Drosophila melanogaster PPO3, Phenoloxidase 3

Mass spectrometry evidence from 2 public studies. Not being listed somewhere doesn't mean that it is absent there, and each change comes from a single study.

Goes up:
heterozygous atg2 mutation vs mtDNA mutator alone [whole third instar Drosophila melanogaster larvae]: 14x (n=4)

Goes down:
POLγ exonuclease-deficient mtDNA mutator vs tamas wild-type control [whole third instar Drosophila melanogaster larvae]: 15x (n=4)
Lsp2 knockdown vs control [Drosophila melanogaster prepupae]: 1.5x (n=6)